# Arabidopsis thaliana At4g36945, PLC-like phosphodiesterases superfamily protein [AT4G36945]

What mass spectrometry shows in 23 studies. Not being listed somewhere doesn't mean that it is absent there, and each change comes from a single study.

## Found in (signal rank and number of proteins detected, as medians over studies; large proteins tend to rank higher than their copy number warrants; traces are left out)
root [no. 870 of 7600 (3 studies, 790 to 1200)]
shoot [no. 930 of 6100 (2 studies, 700 to 1200)]
leaf trichomes [no. 400 of 940 (1 study)]
leaf epidermis (Arabidopsis thaliana with Fusarium graminearum) [no. 1100 of 3600 (1 study)]
seed [no. 1800 of 7800 (1 study)]
leaf epidermis [no. 1200 of 3700 (1 study)]
seedling [no. 2300 of 5400 (5 studies, 2100 to 3600)]
leaf [no. 1700 of 2900 (4 studies, 1200 to 2000)]
dry seed [no. 1800 of 2800 (1 study)]
whole plant [no. 2500 of 4900 (3 studies, 1500 to 2600)]

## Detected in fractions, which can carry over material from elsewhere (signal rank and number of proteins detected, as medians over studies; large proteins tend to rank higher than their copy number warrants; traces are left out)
leaf, apoplastic fluid [no. 200 of 1300 (1 study)]
seed, polysomes [no. 470 of 5300 (1 study)]
leaf apoplast, apoplastic fluid (Arabidopsis thaliana with Albugo laibachii) [no. 470 of 2000 (1 study)]
cultured cells, clathrin-coated vesicles [no. 690 of 3400 (1 study)]
leaf apoplast, apoplastic fluid (Arabidopsis thaliana with Albugo candida) [no. 600 of 2000 (1 study)]
seed, monosomes [no. 1400 of 6300 (1 study)]
root, plasma membrane [no. 1300 of 4800 (1 study)]

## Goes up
pNHP1 line vs wild type, in leaves of 28-day-old Arabidopsis thaliana plants: 1.9x (n=3)
pNHP2 line vs wild type, in leaves of 28-day-old Arabidopsis thaliana plants: 2.2x (n=3)
Cvi-0 vs Col-0, imbibed seeds, monosomal fraction, in seeds of Arabidopsis thaliana accession Cvi-0 vs seeds of Arabidopsis thaliana accession Col-0: 2x (n=3)
Cvi-0 vs Col-0, imbibed seeds, polysomal fraction, in seeds of Arabidopsis thaliana accession Cvi-0 vs seeds of Arabidopsis thaliana accession Col-0: 2.1x (n=3)
carbon starvation vs control with carbon, in Arabidopsis thaliana Col-0 plants: 1.5x (n=4)
nitrogen starvation vs control with nitrogen, in Arabidopsis thaliana Col-0 plants: 2.4x (n=4)
nitrogen starvation vs control with nitrogen, in atg5 knockout, in Arabidopsis thaliana plants: 2.4x (n=4)
nitrogen starvation vs control with nitrogen, in atg7 knockout, in Arabidopsis thaliana plants: 2.2x (n=4)
nitrogen starvation vs control with nitrogen, in atg8 nine-gene mutant, in Arabidopsis thaliana plants: 2.3x (n=4)

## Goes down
imbibed (48 h) vs after-ripened seeds, monosomal fraction, in seeds of Arabidopsis thaliana accession Col-0: 3.7x (n=3)